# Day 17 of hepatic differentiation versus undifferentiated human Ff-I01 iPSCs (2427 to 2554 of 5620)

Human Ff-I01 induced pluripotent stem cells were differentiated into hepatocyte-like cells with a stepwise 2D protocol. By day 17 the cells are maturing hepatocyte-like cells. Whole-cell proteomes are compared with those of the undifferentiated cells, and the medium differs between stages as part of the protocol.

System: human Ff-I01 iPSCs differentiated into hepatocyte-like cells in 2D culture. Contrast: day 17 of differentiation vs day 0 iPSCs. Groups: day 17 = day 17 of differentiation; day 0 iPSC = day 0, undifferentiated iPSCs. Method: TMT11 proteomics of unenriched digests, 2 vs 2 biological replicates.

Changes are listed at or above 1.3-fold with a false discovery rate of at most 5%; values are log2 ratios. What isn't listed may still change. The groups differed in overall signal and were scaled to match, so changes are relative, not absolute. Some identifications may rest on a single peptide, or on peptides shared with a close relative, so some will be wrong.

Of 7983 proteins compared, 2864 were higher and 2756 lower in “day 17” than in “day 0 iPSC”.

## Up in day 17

| Gene name | Description | Log2 ratio | Replicates agreeing |
| --- | --- | --- | --- |
| CCDC90B | Coiled-coil domain-containing protein 90B, mitochondrial | +2.3 | 2/2 |
| PDHX | Pyruvate dehydrogenase protein X component, mitochondrial | +2.3 | 2/2 |
| NECTIN2 | Nectin-2 | +2.3 | 2/2 |
| CSGALNACT2 | Chondroitin sulfate N-acetylgalactosaminyltransferase 2 | +2.3 | 2/2 |
| EPHX2 | Bifunctional epoxide hydrolase 2 | +2.3 | 2/2 |
| GRN | Progranulin | +2.3 | 2/2 |
| TMLHE | Trimethyllysine dioxygenase, mitochondrial | +2.3 | 2/2 |
| TIMP1 | Metalloproteinase inhibitor 1 | +2.3 | 2/2 |
| SYNE3 | Nesprin-3 | +2.3 | 2/2 |
| P3H2 | Prolyl 3-hydroxylase 2 | +2.3 | 2/2 |
| STARD3NL | MLN64 N-terminal domain homolog | +2.3 | 2/2 |
| SMIM12 | Small integral membrane protein 12 | +2.3 | 2/2 |
| SEC22A | Vesicle-trafficking protein SEC22a | +2.3 | 2/2 |
| EIF2AK3 | Eukaryotic translation initiation factor 2-alpha kinase 3 | +2.3 | 2/2 |
| FAM114A1 | Protein NOXP20 | +2.3 | 2/2 |
| ENPP4 | Bis(5'-adenosyl)-triphosphatase ENPP4 | +2.3 | 2/2 |
| HMGN2 | Non-histone chromosomal protein HMG-17 | +2.3 | 2/2 |
| DCXR | L-xylulose reductase | +2.3 | 2/2 |
| FURIN | Furin | +2.2 | 2/2 |
| CPD | Carboxypeptidase D | +2.2 | 2/2 |
| SLC25A6 | ADP/ATP translocase 3 | +2.2 | 2/2 |
| RSPRY1 | RING finger and SPRY domain-containing protein 1 | +2.2 | 2/2 |
| CPVL | Probable serine carboxypeptidase CPVL | +2.2 | 2/2 |
| CLPTM1 | Putative lipid scramblase CLPTM1 | +2.2 | 2/2 |
| MFSD1 | Lysosomal dipeptide transporter MFSD1 | +2.2 | 2/2 |
| STARD10 | PCTP-like protein | +2.2 | 2/2 |
| SLC12A9 | Solute carrier family 12 member 9 | +2.2 | 2/2 |
| TMEM147 | Transmembrane protein 147 | +2.2 | 2/2 |
| DNAJB14 | DnaJ homolog subfamily B member 14 | +2.2 | 2/2 |
| NHSL3 | NHS-like protein 3 | +2.2 | 2/2 |
| PGRMC1 | Membrane-associated progesterone receptor component 1 | +2.2 | 2/2 |
| MDH2 | Malate dehydrogenase, mitochondrial | +2.2 | 2/2 |
| MTARC2 | Mitochondrial amidoxime reducing component 2 | +2.2 | 2/2 |
| TRADD | Tumor necrosis factor receptor type 1-associated DEATH domain protein | +2.2 | 2/2 |
| EDEM3 | ER degradation-enhancing alpha-mannosidase-like protein 3 | +2.2 | 2/2 |
| GAMT | Guanidinoacetate N-methyltransferase | +2.2 | 2/2 |
| RANBP6 | Ran-binding protein 6 | +2.2 | 2/2 |
| MTIF3 | Translation initiation factor IF-3, mitochondrial | +2.2 | 2/2 |
| C17orf62 | Cytochrome b-245 chaperone 1 | +2.2 | 2/2 |
| VMP1 | Vacuole membrane protein 1 | +2.2 | 2/2 |
| HIBADH | 3-hydroxyisobutyrate dehydrogenase, mitochondrial | +2.2 | 2/2 |
| CPEB4 | Cytoplasmic polyadenylation element-binding protein 4 | +2.2 | 2/2 |
| IFNGR1 | Interferon gamma receptor 1 | +2.2 | 2/2 |
| UQCRH | Cytochrome b-c1 complex subunit 6, mitochondrial | +2.2 | 2/2 |
| CLK1 | Dual specificity protein kinase CLK1 | +2.2 | 2/2 |
| CTDNEP1 | CTD nuclear envelope phosphatase 1 | +2.2 | 2/2 |
| ZFP36 | Tristetraprolin | +2.2 | 2/2 |
| FDX2 | Ferredoxin-2, mitochondrial | +2.2 | 2/2 |
| CANT1 | Soluble calcium-activated nucleotidase 1 | +2.2 | 2/2 |
| EPB41L3 | Band 4.1-like protein 3 | +2.2 | 2/2 |
| UQCRQ | Cytochrome b-c1 complex subunit 8 | +2.2 | 2/2 |
| CARS2 | Probable cysteine--tRNA ligase, mitochondrial | +2.2 | 2/2 |
| COA3 | Cytochrome c oxidase assembly factor 3 homolog, mitochondrial | +2.2 | 2/2 |
| NEXN | Nexilin | +2.2 | 2/2 |
| PIGO | GPI ethanolamine phosphate transferase 3, catalytic subunit | +2.2 | 2/2 |
| TMEM177 | Transmembrane protein 177 | +2.2 | 2/2 |
| TTC7A | Tetratricopeptide repeat protein 7A | +2.2 | 2/2 |
| SLC25A33 | Solute carrier family 25 member 33 | +2.2 | 2/2 |
| RAB32 | Ras-related protein Rab-32 | +2.2 | 2/2 |
| BMP2K | BMP-2-inducible protein kinase | +2.2 | 2/2 |
| EPHB3 | Ephrin type-B receptor 3 | +2.2 | 2/2 |
| NAALAD2 | N-acetylated-alpha-linked acidic dipeptidase 2 | +2.2 | 2/2 |
| VKORC1 | Vitamin K epoxide reductase complex subunit 1 | +2.2 | 2/2 |
| KIAA0319L | Dyslexia-associated protein KIAA0319-like protein | +2.2 | 2/2 |

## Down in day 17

| Symbol | Protein name | Log2 ratio | Replicates agreeing |
| --- | --- | --- | --- |
| TBC1D13 | TBC1 domain family member 13 | -1.8 | 2/2 |
| IFRD2 | Interferon-related developmental regulator 2 | -1.8 | 2/2 |
| PDE6D | Retinal rod rhodopsin-sensitive cGMP 3',5'-cyclic phosphodiesterase subunit delta | -1.8 | 2/2 |
| KDM2B | Lysine-specific demethylase 2B | -1.8 | 2/2 |
| DCUN1D1 | DCN1-like protein 1 | -1.8 | 2/2 |
| UMPS | Uridine 5'-monophosphate synthase | -1.8 | 2/2 |
| NHLRC2 | NHL repeat-containing protein 2 | -1.8 | 2/2 |
| NME7 | Nucleoside diphosphate kinase homolog 7 | -1.8 | 2/2 |
| SH3PXD2B | SH3 and PX domain-containing protein 2B | -1.8 | 2/2 |
| ASF1A | Histone chaperone ASF1A | -1.8 | 2/2 |
| DHX57 | Putative ATP-dependent RNA helicase DHX57 | -1.8 | 2/2 |
| YWHAG | 14-3-3 protein gamma | -1.8 | 2/2 |
| NOSIP | Nitric oxide synthase-interacting protein | -1.8 | 2/2 |
| OTUD6B | Deubiquitinase OTUD6B | -1.8 | 2/2 |
| UBXN1 | UBX domain-containing protein 1 | -1.8 | 2/2 |
| GLOD4 | Glyoxalase domain-containing protein 4 | -1.8 | 2/2 |
| LUC7L2 | Putative RNA-binding protein Luc7-like 2 | -1.8 | 2/2 |
| PFN1 | Profilin-1 | -1.8 | 2/2 |
| FKBP1A | Peptidyl-prolyl cis-trans isomerase FKBP1A | -1.8 | 2/2 |
| MAP4K2 | Mitogen-activated protein kinase kinase kinase kinase 2 | -1.8 | 2/2 |
| TRMT5 | tRNA (guanine(37)-N(1))-methyltransferase | -1.8 | 2/2 |
| NSD2 | Histone-lysine N-methyltransferase NSD2 | -1.8 | 2/2 |
| VPS4A | Vacuolar protein sorting-associated protein 4A | -1.8 | 2/2 |
| RBM24 | RNA-binding protein 38 | -1.8 | 2/2 |
| ALF | Stonin-1 | -1.8 | 2/2 |
| ARMC7 | Armadillo repeat-containing protein 7 | -1.8 | 2/2 |
| CCDC97 | Coiled-coil domain-containing protein 97 | -1.8 | 2/2 |
| UBAP2 | Ubiquitin-associated protein 2 | -1.8 | 2/2 |
| BACC1 | BPTF-associated chromatin complex component 1 | -1.8 | 2/2 |
| TP53I3 | Quinone oxidoreductase PIG3 | -1.8 | 2/2 |
| DUSP12 | Dual specificity protein phosphatase 12 | -1.8 | 2/2 |
| TNPO1 | Transportin-1 | -1.8 | 2/2 |
| ARHGEF40 | Rho guanine nucleotide exchange factor 40 | -1.8 | 2/2 |
| CUL4B | Cullin-4B | -1.8 | 2/2 |
| UBE2K | Ubiquitin-conjugating enzyme E2 K | -1.8 | 2/2 |
| PPM1J | Protein phosphatase 1J | -1.8 | 2/2 |
| ANKRD16 | Ankyrin repeat domain-containing protein 16 | -1.8 | 2/2 |
| CASC3 | Protein CASC3 | -1.8 | 2/2 |
| HSPA14 | Heat shock 70 kDa protein 14 | -1.8 | 2/2 |
| TOM1L1 | TOM1-like protein 1 | -1.8 | 2/2 |
| PITPNB | Phosphatidylinositol transfer protein beta isoform | -1.8 | 2/2 |
| PDCD2L | Programmed cell death protein 2-like | -1.8 | 2/2 |
| CHMP2B | Charged multivesicular body protein 2b | -1.8 | 2/2 |
| BCOR | BCL-6 corepressor | -1.8 | 2/2 |
| HN1 | Hematological and neurological expressed 1 protein | -1.8 | 2/2 |
| MAP7D3 | MAP7 domain-containing protein 3 | -1.8 | 2/2 |
| MMADHC | Methylmalonic aciduria and homocystinuria type D protein, mitochondrial | -1.8 | 2/2 |
| GRB10 | Growth factor receptor-bound protein 10 | -1.8 | 2/2 |
| NDOR1 | NADPH-dependent diflavin oxidoreductase 1 | -1.8 | 2/2 |
| JMJD1C | Probable JmjC domain-containing histone demethylation protein 2C | -1.8 | 2/2 |
| PLCG1 | 1-phosphatidylinositol 4,5-bisphosphate phosphodiesterase gamma-1 | -1.8 | 2/2 |
| CDC37 | Hsp90 co-chaperone Cdc37 | -1.8 | 2/2 |
| KDM3A | Lysine-specific demethylase 3A | -1.8 | 2/2 |
| ARHGAP1 | Rho GTPase-activating protein 1 | -1.8 | 2/2 |
| TLE3 | Transducin-like enhancer protein 3 | -1.8 | 2/2 |
| HAUS7 | HAUS augmin-like complex subunit 7 | -1.8 | 2/2 |
| CHURC1 | Protein Churchill | -1.8 | 2/2 |
| HARS1 | Histidine--tRNA ligase, cytoplasmic | -1.8 | 2/2 |
| GTF2F1 | General transcription factor IIF subunit 1 | -1.8 | 2/2 |
| CWF19L1 | CWF19-like protein 1 | -1.8 | 2/2 |
| RPS4X | Small ribosomal subunit protein eS4, X isoform | -1.8 | 2/2 |
| BICD1 | Protein bicaudal D homolog 1 | -1.8 | 2/2 |
| CPNE3 | Copine-3 | -1.8 | 2/2 |
| WWP2 | NEDD4-like E3 ubiquitin-protein ligase WWP2 | -1.8 | 2/2 |